== Schizosaccharomyces pombe Putative arrestin-related trafficking adapter C2D10.04 (SPBC2D10.04) ==

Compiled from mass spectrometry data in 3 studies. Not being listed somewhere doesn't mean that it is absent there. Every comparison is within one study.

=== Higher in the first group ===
* thiamine (3 h, slp1 repression) vs no thiamine (3 h), in fission yeast p41-nmt1:slp1 cells grown in EMM: 1.8× (n=4)
* thiamine (4 h, slp1 repression) vs 0 h, in fission yeast p41-nmt1:slp1 cells grown in EMM: 1.8× (n=4)
* thiamine (5 h, slp1 repression) vs 0 h, in fission yeast p41-nmt1:slp1 cells grown in EMM: 2.5× (n=4)
* thiamine (6 h, slp1 repression) vs 0 h, in fission yeast p41-nmt1:slp1 cells grown in EMM: 2.5× (n=4)
* phosphate-free medium for 4 h vs before starvation, in Schizosaccharomyces pombe whole-cell lysates: 1.4×
* phosphate-free medium for 8 h vs before starvation, in Schizosaccharomyces pombe whole-cell lysates: 1.6×
* phosphate-free medium for 12 h vs before starvation, in Schizosaccharomyces pombe whole-cell lysates: 1.6×
* phosphate-free medium for 24 h vs before starvation, in Schizosaccharomyces pombe whole-cell lysates: 1.7×

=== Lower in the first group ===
* phosphate starvation for 12 h vs phosphate-replete medium, in culture medium of Schizosaccharomyces pombe cells grown in defined synthetic medium for 12 h: 2.5× (n=3)